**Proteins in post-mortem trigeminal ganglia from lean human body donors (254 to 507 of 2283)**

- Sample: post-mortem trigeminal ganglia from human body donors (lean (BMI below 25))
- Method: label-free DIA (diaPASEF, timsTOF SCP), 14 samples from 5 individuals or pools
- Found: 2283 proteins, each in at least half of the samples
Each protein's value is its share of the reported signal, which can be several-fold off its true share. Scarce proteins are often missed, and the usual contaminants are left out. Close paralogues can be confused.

254. RPSA Small ribosomal subunit protein uS2  520 ppm
255. CSTB Cystatin-B  520 ppm
256. SH3BGRL Adapter SH3BGRL  510 ppm
257. ITGB1 Integrin beta-1  510 ppm
258. MACROH2A1 Core histone macro-H2A.1  510 ppm
259. JCHAIN Immunoglobulin J chain  510 ppm
260. STMN1 Stathmin  510 ppm
261. CLIC1 Chloride intracellular channel protein 1  510 ppm
262. ADD3 Gamma-adducin  510 ppm
263. FSCN1 Fascin  510 ppm
264. ENPP6 Glycerophosphocholine cholinephosphodiesterase ENPP6  500 ppm
265. MDH1 Malate dehydrogenase, cytoplasmic  500 ppm
266. TAGLN2 Transgelin-2  500 ppm
267. ALDOC Fructose-bisphosphate aldolase C  500 ppm
268. LAMA5 Laminin subunit alpha-5  500 ppm
269. CBR3 Carbonyl reductase [NADPH] 3  500 ppm
270. ITGA6 Integrin alpha-6  500 ppm
271. AGT Angiotensinogen  500 ppm
272. TLN1 Talin-1  490 ppm
273. STOM Stomatin  490 ppm
274. OLFML1 Olfactomedin-like protein 1  490 ppm
275. IGHG3 Immunoglobulin heavy constant gamma 3  480 ppm
276. RPS9 Small ribosomal subunit protein uS4  480 ppm
277. DDAH1 N(G),N(G)-dimethylarginine dimethylaminohydrolase 1  480 ppm
278. TUBA8 Tubulin alpha-8 chain  470 ppm, detected in 13 of 14
279. EPHX1 Epoxide hydrolase 1  470 ppm
280. LMNB2 Lamin-B2  470 ppm
281. EMILIN3 EMILIN-3  470 ppm
282. HSPA5 Endoplasmic reticulum chaperone BiP  470 ppm
283. MIF Macrophage migration inhibitory factor  460 ppm
284. APOE Apolipoprotein E  460 ppm
285. HLA-A HLA class I histocompatibility antigen, A alpha chain  460 ppm
286. GNAI2 Guanine nucleotide-binding protein G(i) subunit alpha-2  460 ppm
287. C4BPA C4b-binding protein alpha chain  460 ppm
288. CYB5R2 NADH-cytochrome b5 reductase 2  450 ppm
289. CPA3 Mast cell carboxypeptidase A  450 ppm
290. PYGB Glycogen phosphorylase, brain form  440 ppm
291. RPS3 Small ribosomal subunit protein uS3  440 ppm
292. CLTC Clathrin heavy chain 1  440 ppm
293. FBLN5 Fibulin-5  440 ppm
294. GPI Glucose-6-phosphate isomerase  440 ppm
295. COL12A1 Collagen alpha-1(XII) chain  430 ppm
296. CAPS Calcyphosin  430 ppm
297. SVIP Small VCP/p97-interacting protein  420 ppm, detected in 13 of 14
298. UBA1 Ubiquitin-like modifier-activating enzyme 1  420 ppm
299. IGHV3-15 Immunoglobulin heavy variable 3-15  420 ppm, detected in 13 of 14
300. RPL4 Large ribosomal subunit protein uL4  420 ppm
301. WDR1 WD repeat-containing protein 1  420 ppm
302. LCP1 Plastin-2  410 ppm
303. KNG1 Kininogen-1  410 ppm
304. IGHV3-74 Immunoglobulin heavy variable 3-74  410 ppm
305. SRSF7 Serine/arginine-rich splicing factor 7  410 ppm
306. SRPX Sushi repeat-containing protein SRPX  410 ppm
307. MAP1LC3A Microtubule-associated protein 1 light chain 3 alpha  410 ppm
308. ITIH4 Inter-alpha-trypsin inhibitor heavy chain H4  400 ppm
309. RPL13 Large ribosomal subunit protein eL13  400 ppm
310. ARPC4 Actin-related protein 2/3 complex subunit 4  400 ppm
311. VWA1 von Willebrand factor A domain-containing protein 1  400 ppm
312. H2AC20/H2AC18 Histone H2A type 2-C  400 ppm
313. MYL9 Myosin regulatory light polypeptide 9  390 ppm
314. CAVIN3 Caveolae-associated protein 3  390 ppm
315. ATP5PO ATP synthase peripheral stalk subunit OSCP, mitochondrial  390 ppm
316. RNH1 Ribonuclease inhibitor  390 ppm
317. PPIB Peptidyl-prolyl cis-trans isomerase B  390 ppm
318. TNS1 Tensin-1  390 ppm
319. GLUD1 Glutamate dehydrogenase 1, mitochondrial  380 ppm
320. HNRNPU Heterogeneous nuclear ribonucleoprotein U  380 ppm
321. RALA Ras-related protein Ral-A  380 ppm
322. RRAS Ras-related protein R-Ras  380 ppm
323. ARF5 ADP-ribosylation factor 5  380 ppm
324. ANXA7 Annexin A7  370 ppm
325. GDI2 Rab GDP dissociation inhibitor beta  370 ppm
326. SERPINB6 Serpin B6  370 ppm
327. CRP C-reactive protein  370 ppm
328. HMGB1 High mobility group protein B1  370 ppm
329. ITIH1 Inter-alpha-trypsin inhibitor heavy chain H1  370 ppm
330. LASP1 LIM and SH3 domain protein 1  370 ppm
331. A1BG Alpha-1B-glycoprotein  360 ppm
332. FABP5 Fatty acid-binding protein 5  360 ppm
333. PGRMC1 Membrane-associated progesterone receptor component 1  360 ppm
334. TNXB Tenascin-X  360 ppm
335. HNRNPA3 Heterogeneous nuclear ribonucleoprotein A3  360 ppm
336. ATP1B1 Sodium/potassium-transporting ATPase subunit beta-1  360 ppm
337. CDH1 Cadherin-1  350 ppm
338. APOH Beta-2-glycoprotein 1  350 ppm
339. TMSB4X Thymosin beta-4  350 ppm, detected in 12 of 14
340. ALDH7A1 Alpha-aminoadipic semialdehyde dehydrogenase  350 ppm
341. RAP1B Ras-related protein Rap-1b  350 ppm
342. TTR Transthyretin  350 ppm
343. SAMHD1 Deoxynucleoside triphosphate triphosphohydrolase SAMHD1  340 ppm
344. SRI Sorcin  340 ppm
345. PDCD6 Programmed cell death protein 6  340 ppm
346. ITIH2 Inter-alpha-trypsin inhibitor heavy chain H2  340 ppm
347. LAMP2 Lysosome-associated membrane glycoprotein 2  340 ppm
348. RPL31 Large ribosomal subunit protein eL31  340 ppm
349. RPL7 Large ribosomal subunit protein uL30  340 ppm
350. IGKV3D-15 Immunoglobulin kappa variable 3D-15  340 ppm
351. AZGP1 Zinc-alpha-2-glycoprotein  340 ppm
352. GPX3 Glutathione peroxidase 3  340 ppm
353. PDIA6 Protein disulfide-isomerase A6  340 ppm
354. GNAO1 Guanine nucleotide-binding protein G(o) subunit alpha  340 ppm
355. CAPZA2 F-actin-capping protein subunit alpha-2  330 ppm
356. SRM Spermidine synthase  330 ppm
357. UBE2I SUMO-conjugating enzyme UBC9  330 ppm
358. COL15A1 Collagen alpha-1(XV) chain  330 ppm
359. DYNC1H1 Cytoplasmic dynein 1 heavy chain 1  330 ppm
360. PHB1 Prohibitin 1  330 ppm
361. RPL18 Large ribosomal subunit protein eL18  320 ppm
362. HNRNPM Heterogeneous nuclear ribonucleoprotein M  320 ppm
363. MAPT Microtubule-associated protein tau  320 ppm, detected in 13 of 14
364. ATP5F1D ATP synthase F(1) complex subunit delta, mitochondrial  320 ppm
365. SYNM Synemin  320 ppm
366. SORBS1 Sorbin and SH3 domain-containing protein 1  320 ppm
367. HSPA9 Stress-70 protein, mitochondrial  320 ppm
368. DDX39B Spliceosome RNA helicase DDX39B  320 ppm
369. PEA15 Astrocytic phosphoprotein PEA-15  320 ppm
370. SOD2 Superoxide dismutase [Mn], mitochondrial  320 ppm
371. CFH Complement factor H  320 ppm
372. RNPEP Aminopeptidase B  320 ppm
373. HP1BP3 Heterochromatin protein 1-binding protein 3  320 ppm
374. AHSG Alpha-2-HS-glycoprotein  320 ppm
375. CA2 Carbonic anhydrase 2  320 ppm
376. RPS20 Small ribosomal subunit protein uS10  310 ppm
377. S100A1 Protein S100-A1  310 ppm, detected in 13 of 14
378. ATP5MF ATP synthase F(0) complex subunit f, mitochondrial  310 ppm
379. CANX Calnexin  310 ppm
380. HSPD1 60 kDa heat shock protein, mitochondrial  310 ppm
381. CAPNS1 Calpain small subunit 1  310 ppm
382. RPL6 Large ribosomal subunit protein eL6  310 ppm
383. ALDH2 Aldehyde dehydrogenase, mitochondrial  310 ppm
384. RPS10 Small ribosomal subunit protein eS10  310 ppm
385. AHNAK2 Protein AHNAK2  310 ppm, detected in 13 of 14
386. DMD Dystrophin  310 ppm
387. GNG12 Guanine nucleotide-binding protein G(I)/G(S)/G(O) subunit gamma-12  310 ppm
388. ATIC Bifunctional purine biosynthesis protein ATIC  310 ppm
389. EPB41L3 Band 4.1-like protein 3  310 ppm
390. SEPTIN2 Septin-2  300 ppm
391. CPNE3 Copine-3  300 ppm
392. VWF von Willebrand factor  300 ppm
393. LGALS3BP Galectin-3-binding protein  300 ppm
394. PHGDH D-3-phosphoglycerate dehydrogenase  300 ppm
395. APRT Adenine phosphoribosyltransferase  300 ppm
396. GNB4 Guanine nucleotide-binding protein subunit beta-4  300 ppm
397. SELENBP1 Methanethiol oxidase  300 ppm
398. ILK Scaffold protein ILK  300 ppm
399. MYH14 Myosin-14  300 ppm
400. DDT D-dopachrome decarboxylase  300 ppm
401. ACTR2 Actin-related protein 2  300 ppm
402. SLC44A2 Choline transporter-like protein 2  300 ppm
403. SLC4A1 Band 3 anion transport protein  290 ppm
404. AOC3 Amine oxidase [copper-containing] 3  290 ppm
405. PCBP1 Poly(rC)-binding protein 1  290 ppm
406. HARS1 Histidine--tRNA ligase, cytoplasmic  290 ppm
407. HNRNPK Heterogeneous nuclear ribonucleoprotein K  290 ppm
408. GOT1 Aspartate aminotransferase, cytoplasmic  290 ppm
409. BLVRB Flavin reductase (NADPH)  290 ppm
410. GNAQ Guanine nucleotide-binding protein G(q) subunit alpha  290 ppm
411. TAX1BP3 Tax1-binding protein 3  290 ppm
412. NDRG1 Protein NDRG1  290 ppm
413. PGAM2 Phosphoglycerate mutase 2  290 ppm
414. PSMA1 Proteasome subunit alpha type-1  290 ppm
415. SLC25A5 ADP/ATP translocase 2  290 ppm
416. EEF2 Elongation factor 2  290 ppm
417. IGHV3-7 Immunoglobulin heavy variable 3-7  290 ppm
418. IGLL5 Immunoglobulin lambda-like polypeptide 5  280 ppm
419. TUFM Elongation factor Tu, mitochondrial  280 ppm
420. ALDH5A1 Succinate-semialdehyde dehydrogenase, mitochondrial  280 ppm
421. CAB39 Calcium-binding protein 39  280 ppm, detected in 13 of 14
422. ANXA11 Annexin A11  280 ppm
423. ELN Elastin  280 ppm
424. HNRNPDL Heterogeneous nuclear ribonucleoprotein D-like  280 ppm
425. RPS8 Small ribosomal subunit protein eS8  280 ppm
426. GMFB Glia maturation factor beta  280 ppm
427. ACAT1 Acetyl-CoA acetyltransferase, mitochondrial  270 ppm
428. RAB1A Ras-related protein Rab-1A  270 ppm
429. ACO2 Aconitate hydratase, mitochondrial  270 ppm
430. HK1 Hexokinase-1  270 ppm
431. SCCPDH Saccharopine dehydrogenase-like oxidoreductase  270 ppm
432. MYH11 Myosin-11  270 ppm
433. PYGM Glycogen phosphorylase, muscle form  270 ppm
434. SFPQ Splicing factor, proline- and glutamine-rich  270 ppm
435. ACADVL Very long-chain specific acyl-CoA dehydrogenase, mitochondrial  270 ppm
436. NCL Nucleolin  270 ppm
437. AKR7A2 Aflatoxin B1 aldehyde reductase member 2  270 ppm
438. DLST Dihydrolipoyllysine-residue succinyltransferase component of 2-oxoglutarate dehydrogenase complex, mitochondrial  270 ppm
439. PFKM ATP-dependent 6-phosphofructokinase, muscle type  270 ppm
440. SERPIND1 Heparin cofactor 2  270 ppm
441. RBMX RNA-binding motif protein, X chromosome  260 ppm
442. ESD S-formylglutathione hydrolase  260 ppm, detected in 13 of 14
443. CTNND1 Catenin delta-1  260 ppm
444. ACTN1 Alpha-actinin-1  260 ppm
445. DPYSL3 Dihydropyrimidinase-related protein 3  260 ppm
446. GNB1 Guanine nucleotide-binding protein G(I)/G(S)/G(T) subunit beta-1  260 ppm
447. PLG Plasminogen  260 ppm
448. CFL1 Cofilin-1  260 ppm
449. SGCD Delta-sarcoglycan  260 ppm
450. PSMB2 Proteasome subunit beta type-2  260 ppm
451. DDX17 Probable ATP-dependent RNA helicase DDX17  250 ppm
452. CYCS Cytochrome c  250 ppm, detected in 13 of 14
453. SERPINF1 Pigment epithelium-derived factor  250 ppm
454. ARPC2 Actin-related protein 2/3 complex subunit 2  250 ppm
455. NDUFA13 NADH dehydrogenase [ubiquinone] 1 alpha subcomplex subunit 13  250 ppm
456. RACK1 Small ribosomal subunit protein RACK1  250 ppm
457. SNTB1 Beta-1-syntrophin  250 ppm
458. PDHA1 Pyruvate dehydrogenase E1 component subunit alpha, somatic form, mitochondrial  250 ppm
459. AHCY Adenosylhomocysteinase  250 ppm
460. ACTR1A Alpha-centractin  250 ppm
461. ARF3/ARF1 ADP-ribosylation factor 3  250 ppm
462. NME1 Nucleoside diphosphate kinase A  250 ppm
463. RPS13 Small ribosomal subunit protein uS15  250 ppm
464. HADHA Trifunctional enzyme subunit alpha, mitochondrial  250 ppm
465. ARL6IP5 PRA1 family protein 3  250 ppm
466. GSTM2 Glutathione S-transferase Mu 2  250 ppm
467. APOA4 Apolipoprotein A-IV  250 ppm
468. PURA Transcriptional activator protein Pur-alpha  240 ppm
469. GLO1 Lactoylglutathione lyase  240 ppm
470. UBE2N Ubiquitin-conjugating enzyme E2 N  240 ppm
471. AGRN Agrin  240 ppm
472. KRT19 Keratin, type I cytoskeletal 19  240 ppm
473. CD59 CD59 glycoprotein  240 ppm
474. PHB2 Prohibitin-2  240 ppm
475. HADHB Trifunctional enzyme subunit beta, mitochondrial  240 ppm
476. AEBP1 Adipocyte enhancer-binding protein 1  240 ppm
477. PARVA Alpha-parvin  240 ppm
478. SLC25A4 ADP/ATP translocase 1  240 ppm
479. RPS14 Small ribosomal subunit protein uS11  240 ppm
480. RAB6B Ras-related protein Rab-6B  240 ppm
481. APOB Apolipoprotein B-100  240 ppm
482. GANAB Neutral alpha-glucosidase AB  240 ppm
483. MAP4 Microtubule-associated protein 4  240 ppm
484. NES Nestin  230 ppm
485. ERP44 Endoplasmic reticulum resident protein 44  230 ppm
486. PGLYRP2 N-acetylmuramoyl-L-alanine amidase  230 ppm
487. EIF5A Eukaryotic translation initiation factor 5A-1  230 ppm
488. YWHAQ 14-3-3 protein theta  230 ppm
489. CCT8 T-complex protein 1 subunit theta  230 ppm
490. C1QBP Complement component 1 Q subcomponent-binding protein, mitochondrial  230 ppm
491. LIMCH1 LIM and calponin homology domains-containing protein 1  230 ppm
492. GPD2 Glycerol-3-phosphate dehydrogenase, mitochondrial  230 ppm
493. RPL22 Large ribosomal subunit protein eL22  230 ppm
494. RPS4X Small ribosomal subunit protein eS4, X isoform  230 ppm
495. XRCC6 X-ray repair cross-complementing protein 6  230 ppm
496. FLOT1 Flotillin-1  230 ppm
497. CST3 Cystatin-C  230 ppm
498. NONO Non-POU domain-containing octamer-binding protein  230 ppm
499. SCRN1 Secernin-1  230 ppm
500. UTRN Utrophin  230 ppm
501. RPS16 Small ribosomal subunit protein uS9  230 ppm
502. TCP1 T-complex protein 1 subunit alpha  230 ppm
503. ALDH9A1 4-trimethylaminobutyraldehyde dehydrogenase  230 ppm
504. BLVRA Biliverdin reductase A  230 ppm
505. ATP6V1A V-type proton ATPase catalytic subunit A  230 ppm
506. PGLS 6-phosphogluconolactonase  230 ppm
507. DBI Acyl-CoA-binding protein  220 ppm